Title: Aedes aegypti 110680223 Heat shock cognate 70

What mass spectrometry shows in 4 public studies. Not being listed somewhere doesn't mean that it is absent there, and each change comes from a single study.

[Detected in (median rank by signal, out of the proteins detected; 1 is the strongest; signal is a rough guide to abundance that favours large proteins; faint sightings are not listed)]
embryo (Aedes aegypti with Wolbachia pipientis); #11 of 1000 (1 study)
testis (Aedes aegypti with Wolbachia pipientis); #46 of 2400 (1 study)
midgut; #57 of 2900 (1 study)
Aag-2 cells; #51 of 1400 (1 study)
Aag-2 cells (Aedes aegypti with Chikungunya virus); #53 of 1300 (1 study)
larva; #54 of 860 (1 study)